## Homo sapiens ERI1 exoribonuclease 3 (ERI3) (entries 1 to 219 of 439)

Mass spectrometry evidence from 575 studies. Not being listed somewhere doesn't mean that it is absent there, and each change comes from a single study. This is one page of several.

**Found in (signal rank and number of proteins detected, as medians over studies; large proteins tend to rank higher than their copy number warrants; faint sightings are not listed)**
- mammary xenograft tumor (Homo sapiens with Mus musculus)	no. 940 of 8100 (1 study)
- tumor pericytes	no. 830 of 5600 (1 study)
- NCI-H660 cells	no. 1400 of 9500 (1 study)
- head and neck squamous cell carcinoma tumor	no. 1400 of 9200 (1 study)
- Merkel cell carcinoma xenograft tumor (Homo sapiens with Mus musculus)	no. 1600 of 11000 (1 study)
- exocrine pancreas	no. 1300 of 5800 (2 studies, 980 to 1600)
- medulloblastoma tumor	no. 1500 of 8300 (1 study)
- BLM cells	no. 1500 of 7700 (1 study)
- pancreatic islets	no. 1500 of 6900 (1 study)
- skin tumor	no. 1400 of 6500 (1 study)
- SK-BR-3 cells	no. 1300 of 5600 (1 study)
- SK-MEL-147 cells	no. 1600 of 8000 (1 study)
- iPSC-derived midbrain dopaminergic neurons	no. 1500 of 6800 (2 studies, 1500 to 1600)
- articular chondrocytes	no. 1600 of 7200 (1 study)
- retina	no. 1200 of 4100 (2 studies, 880 to 1600)
- dentate gyrus	no. 1400 of 4900 (1 study)
- LPS141 cells	no. 1800 of 8200 (1 study)
- H460 cells	no. 1600 of 6500 (1 study)
- substantia nigra	no. 1500 of 5000 (2 studies, 1100 to 1800)
- SK-MEL-2 cells	no. 1900 of 8000 (1 study)
- NCI-H1975 cells	no. 1900 of 7900 (1 study)
- MDA-MB-231-LM2 cells	no. 1600 of 5600 (1 study)
- T47D cells	no. 1500 of 4700 (2 studies, 1000 to 1900)
- Ewing sarcoma cells	no. 1900 of 7300 (1 study)
- LNCaP cells	no. 1800 of 6400 (4 studies, 1300 to 2500)
- white matter	no. 1600 of 5200 (2 studies, 1400 to 1800)
- IMR-90 cells	no. 1900 of 7500 (1 study)
- BT-549 cells	no. 2000 of 7500 (1 study)
- MEG-01 cells	no. 1900 of 7300 (2 studies, 1200 to 2700)
- skeletal muscle fibers	no. 1100 of 2300 (2 studies, 700 to 1500)
- KM12SM cells	no. 1900 of 6700 (1 study)
- brain	no. 1600 of 4700 (3 studies, 770 to 3000)
- endometrium	no. 1500 of 4000 (1 study)
- ovary	no. 1400 of 3600 (2 studies)
- iPSC-derived neuronal cells	no. 2100 of 7600 (1 study)
- differentiated neural progenitor cells	no. 1900 of 5900 (1 study)
- HEL cells	no. 1800 of 5500 (1 study)
- testis	no. 1900 of 5700 (1 study)
- brain organoids (Homo sapiens with Oropouche virus)	no. 1800 of 5200 (1 study)
- liver endothelial cells	no. 2300 of 8400 (1 study)
- PC-3 cells	no. 2100 of 6900 (7 studies, 1700 to 3700)
- dorsolateral prefrontal cortex	no. 1300 of 2800 (1 study)
- blood outgrowth endothelial cells	no. 2300 of 8300 (1 study)
- neural stem cells	no. 2300 of 8400 (2 studies, 2300 to 2400)
- EBC-1 cells	no. 2200 of 7100 (1 study)
- kidney	no. 1700 of 4500 (1 study)
- lung endothelial cells	no. 2400 of 8500 (1 study)
- medulloblastoma	no. 2300 of 7700 (2 studies, 1500 to 3100)
- LP-1 cells	no. 2400 of 8100 (1 study)
- aortic endothelial cells	no. 2500 of 8600 (1 study)
- semen	no. 1100 of 1800 (1 study)
- A431 cells	no. 2100 of 6200 (2 studies, 1700 to 2600)
- Purkinje cells	no. 1600 of 3400 (1 study)
- MKL-1 cells (Homo sapiens with Merkel cell polyomavirus)	no. 1700 of 3900 (1 study)
- skeletal muscle	no. 1600 of 3600 (6 studies, 930 to 2600)
- OCI-AML3 cells	no. 1800 of 4300 (1 study)
- H1299 cells	no. 2400 of 7500 (2 studies, 2000 to 2800)
- prostate cancer cells	no. 2700 of 9600 (1 study)
- cardiac endothelial cells	no. 2500 of 8400 (1 study)
- iPSC-derived dopaminergic neurons	no. 2600 of 8800 (1 study)
- aortic smooth muscle cells	no. 2000 of 5300 (1 study)
- U251 cells	no. 2300 of 6600 (2 studies, 1700 to 2800)
- MCF10A cells	no. 2300 of 6800 (4 studies, 1200 to 4200)
- HEK293T cells (Homo sapiens with Severe acute respiratory syndrome coronavirus 2)	no. 2000 of 5200 (1 study)
- HD-MB03 cells	no. 1800 of 4300 (2 studies, 1800 to 1900)
- patient-derived glioblastoma cells	no. 1800 of 4100 (1 study)
- OECM-1 cells	no. 2300 of 6700 (1 study)
- premotor cortex	no. 1700 of 3700 (1 study)
- lymphoma cell lines	no. 2700 of 9100 (1 study)
- kidney endothelial cells	no. 2600 of 8500 (1 study)
- differentiated neurons	no. 1600 of 3200 (1 study)
- brain endothelial cells	no. 2600 of 8500 (1 study)
- LGG275 astrocytoma cells	no. 2100 of 5300 (1 study)
- OPM-2 cells	no. 2600 of 8100 (1 study)
- BT-474 cells	no. 2200 of 6100 (3 studies, 1100 to 3500)
- NCI-H1568 cells	no. 2500 of 7200 (1 study)
- Panc-1 cells	no. 2400 of 6600 (5 studies, 2100 to 3400)
- temporal lobe	no. 1800 of 3800 (1 study)
- melanoma cells	no. 2300 of 6100 (2 studies, 1700 to 2900)
- iPSC-derived neurons	no. 2600 of 7500 (2 studies, 2400 to 2700)
- prostate cancer organoids	no. 2500 of 7100 (1 study)
- frontal cortex	no. 1900 of 3900 (4 studies, 1100 to 2000)
- NCI-H2030 cells	no. 2400 of 6500 (2 studies, 1800 to 3000)
- KM12C cells	no. 2500 of 6800 (1 study)
- mobilized peripheral blood CD34+ cells	no. 2700 of 8300 (1 study)
- A549 cells (Homo sapiens with Simian adenovirus Y25 with Severe acute respiratory syndrome coronavirus 2)	no. 2400 of 6400 (1 study)
- A549 cells (Homo sapiens with Influenza A virus)	no. 2800 of 8600 (3 studies, 2200 to 4900)
- chronic lymphocytic leukemia cells	no. 1900 of 4000 (2 studies, 1600 to 2200)
- Calu-3 cells (Homo sapiens with Severe acute respiratory syndrome coronavirus 2)	no. 2600 of 7400 (3 studies, 2100 to 3800)
- MDA-MB-468 cells	no. 2400 of 6200 (4 studies, 770 to 2900)
- HEK293 cells	no. 2500 of 6900 (33 studies, middle half 1900 to 3100)
- Jurkat cells	no. 2400 of 6500 (14 studies, middle half 1500 to 2800)
- cultured cancer cells	no. 2800 of 8300 (1 study)
- COR-L24 cells	no. 2800 of 8500 (1 study)
- anterior lens capsule	no. 2200 of 5500 (1 study)
- SaOS-2 cells	no. 2200 of 5400 (2 studies, 1200 to 3300)
- femoral artery	no. 1800 of 3600 (1 study)
- retinal pigment epithelium	no. 2600 of 7100 (1 study)
- cerebral cortex	no. 2300 of 5500 (4 studies, 1700 to 2600)
- MCF7 and T47D cells	no. 2600 of 7400 (1 study)
- HFFF-TERT fibroblasts (Homo sapiens with human cytomegalovirus)	no. 2400 of 5800 (1 study)
- choroid plexus organoids	no. 2500 of 6300 (1 study)
- coronary artery smooth muscle cells	no. 1900 of 3700 (2 studies, 1500 to 2300)
- SNU-C5 cells (Homo sapiens with Escherichia coli)	no. 3000 of 9100 (1 study)
- LS180 cells	no. 3300 of 11000 (1 study)
- HEK293 Flp-In cells	no. 2900 of 8400 (1 study)
- WaGa cells (Homo sapiens with Merkel cell polyomavirus)	no. 2000 of 4200 (1 study)
- olfactory bulb	no. 1700 of 2700 (1 study)
- A673 cells	no. 2400 of 5900 (2 studies, 1800 to 3100)
- cortical plate	no. 1600 of 2600 (1 study)
- colorectal cancer organoid cells	no. 2200 of 4700 (2 studies, 1300 to 3100)
- HFFF-TERT fibroblasts	no. 2600 of 6900 (2 studies, 2600 to 2700)
- left atrium	no. 2300 of 5300 (1 study)
- hippocampal graft (Homo sapiens with Mus musculus)	no. 2800 of 7600 (1 study)
- K562 cells	no. 2700 of 7000 (14 studies, middle half 2200 to 3400)
- lung	no. 3000 of 8800 (3 studies, 1800 to 3100)
- SW1463 cells	no. 3000 of 8600 (1 study)
- sperm	no. 2300 of 5000 (4 studies, 1300 to 2900)
- induced neurons	no. 2800 of 7600 (3 studies, 1900 to 2900)
- pancreatic neuroendocrine neoplasm	no. 2700 of 7000 (1 study)
- K029A cells	no. 2600 of 6300 (1 study)
- cerebral organoids	no. 2700 of 6800 (5 studies, 1700 to 3000)
- tear fluid	no. 1900 of 3200 (2 studies)
- skin	no. 2400 of 5200 (3 studies, 2300 to 3500)
- SNU-C5 cells	no. 2900 of 8000 (1 study)
- blood	no. 1900 of 3400 (1 study)
- HFFF-TERT fibroblasts (Homo sapiens with Vaccinia virus)	no. 2700 of 6900 (2 studies, 2600 to 2800)
- neurons	no. 2500 of 5800 (1 study)
- iPSC-derived astrocytes (Homo sapiens with JC polyomavirus)	no. 2900 of 7600 (1 study)
- HAP1 cells	no. 2800 of 7100 (8 studies, middle half 2500 to 4000)
- HMC3 cells	no. 3000 of 8200 (1 study)
- T cells	no. 2100 of 3900 (2 studies, 1500 to 2600)
- MCF-7 cells	no. 2900 of 7600 (10 studies, middle half 2300 to 4300)
- neural progenitor cells	no. 2800 of 7300 (3 studies, 2800 to 3100)
- LM2 cells	no. 2800 of 7400 (1 study)
- GP2d cells	no. 2700 of 6700 (1 study)
- T-ALL cells	no. 2900 of 7500 (1 study)
- high-grade glioma	no. 2300 of 4600 (1 study)
- skeletal muscle myotubes	no. 1900 of 3300 (1 study)
- A2780 cells	no. 2900 of 7600 (2 studies, 1800 to 4000)
- craniopharyngioma	no. 2400 of 5300 (1 study)
- SUM159PT cells	no. 2600 of 6000 (4 studies, 1000 to 4100)
- LNCaP AI cells	no. 2800 of 6700 (1 study)
- dermal fibroblasts	no. 2500 of 5800 (4 studies, 1000 to 4100)
- iPSC-derived macrophages	no. 2900 of 7200 (2 studies, 2100 to 3600)
- glioblastoma stem cells	no. 2000 of 3400 (1 study)
- interventricular septum	no. 2500 of 5400 (1 study)
- synovial fibroblasts	no. 2600 of 6000 (1 study)
- myocardium	no. 2600 of 6000 (1 study)
- mammary epithelial and breast cancer cell lines	no. 2200 of 4300 (1 study)
- HUVEC	no. 3100 of 8500 (3 studies, 2400 to 4200)
- DAOY cells	no. 2800 of 7000 (1 study)
- glioma stem cells	no. 2900 of 7000 (3 studies, 2100 to 4100)
- U2OS cells	no. 2600 of 5900 (16 studies, middle half 1900 to 3100)
- myotubes	no. 2400 of 4800 (1 study)
- KURAMOCHI cells	no. 2500 of 5100 (1 study)
- CD34+ hematopoietic stem/progenitor cells	no. 2900 of 7000 (1 study)
- LUHMES cells	no. 2400 of 4700 (2 studies, 2000 to 2700)
- telencephalic organoids	no. 2700 of 5900 (1 study)
- SK-MEL-28 cells	no. 3600 of 11000 (1 study)
- PeTa cells	no. 2100 of 3700 (1 study)
- cerebellum	no. 2100 of 3600 (2 studies, 2000 to 2100)
- A549 cells	no. 3000 of 7200 (13 studies, middle half 2500 to 3700)
- GAMG cells	no. 2900 of 7000 (2 studies, 2100 to 3700)
- fibroblasts	no. 2700 of 5700 (4 studies, 1400 to 4400)
- DU145 cells	no. 2800 of 6200 (2 studies, 2500 to 3100)
- osteosarcoma cells	no. 3000 of 7100 (1 study)
- THP-1 macrophages	no. 2700 of 5500 (5 studies, 2300 to 3300)
- H441 cells	no. 3100 of 7700 (2 studies, 2900 to 3400)
- endothelial colony forming cells	no. 3300 of 8300 (1 study)
- parietal cortex	no. 2200 of 3700 (1 study)
- leukemic stem/progenitor cells	no. 3200 of 7800 (1 study)
- HEK293T cells	no. 2900 of 6700 (24 studies, middle half 2100 to 3700)
- granulosa cells	no. 2700 of 5700 (1 study)
- right atrial appendage	no. 2300 of 3900 (1 study)
- MOLT-4 cells	no. 2800 of 6100 (1 study)
- SCaBER cells	no. 2600 of 5400 (1 study)
- ovarian tumor	no. 3100 of 7300 (3 studies, 2500 to 3200)
- liver metastasis	no. 3000 of 7000 (1 study)
- bone marrow mesenchymal stromal cells	no. 2500 of 4800 (2 studies, 2400 to 2600)
- A-498 cells	no. 3100 of 7400 (1 study)
- soleus muscle	no. 2100 of 3600 (1 study)
- organotypic epidermis	no. 2900 of 6700 (1 study)
- neutrophils	no. 2600 of 5000 (1 study)
- THP-1 cells	no. 2800 of 5900 (7 studies, 2100 to 4900)
- OCI-Ly1 cells	no. 3200 of 7900 (1 study)
- double-positive cells	no. 2800 of 5800 (1 study)
- cervical squamous cell carcinoma cells	no. 2900 of 6300 (1 study)
- cortical organoids	no. 2700 of 5500 (2 studies, 2600 to 2900)
- ARPE-19 cells	no. 3000 of 6600 (2 studies, 2300 to 3700)
- OCI-AML2 cells	no. 2400 of 4400 (1 study)
- occipital cortex	no. 2300 of 3800 (1 study)
- cytotrophoblast progenitor cells	no. 2000 of 2900 (1 study)
- SW620 cells	no. 3100 of 6800 (3 studies, 2300 to 3300)
- breast	no. 3000 of 6600 (2 studies, 2700 to 3300)
- left ventricle	no. 2900 of 6200 (3 studies, 2400 to 3100)
- MIA PaCa-2 cells	no. 3000 of 6500 (6 studies, 1900 to 4300)
- right atrium	no. 2700 of 5200 (2 studies, 2300 to 3100)
- iPSC-derived astrocytes	no. 3100 of 6900 (3 studies, 1700 to 4200)
- hippocampus	no. 2400 of 4100 (2 studies, 2300 to 2600)
- HFF-1 cells (Homo sapiens with Monkeypox virus)	no. 2100 of 3000 (1 study)
- iPSC-derived neural cells	no. 3400 of 8300 (1 study)
- H4 cells	no. 2700 of 5100 (1 study)
- bone marrow plasma cells	no. 2900 of 5900 (1 study)
- breast tumor	no. 2600 of 4900 (1 study)
- colorectal tumor	no. 3400 of 8000 (2 studies, 2600 to 4200)
- DLD-1 cells	no. 3600 of 8900 (3 studies, 2800 to 4200)
- MDA-MB-231 cells	no. 2900 of 5900 (14 studies, middle half 2500 to 3300)
- glioblastoma cells	no. 3200 of 7200 (3 studies, 1600 to 3300)
- urothelial cells	no. 3300 of 7500 (1 study)
- pleura	no. 2900 of 5500 (1 study)
- peripheral blood mononuclear cells	no. 3100 of 6300 (3 studies, 2300 to 3100)
- iPSC-derived retinal pigment epithelium	no. 3400 of 7600 (1 study)
- bone marrow mesenchymal progenitor cells	no. 2300 of 3500 (1 study)
- HCT116 cells	no. 3200 of 6700 (17 studies, middle half 3000 to 3300)
- kidney organoids	no. 2400 of 3800 (2 studies, 2100 to 2700)
- urinary bladder	no. 2600 of 4600 (1 study)
- A375 cells	no. 3000 of 6000 (9 studies, middle half 2500 to 3200)
- OVSAHO cells	no. 2700 of 5000 (1 study)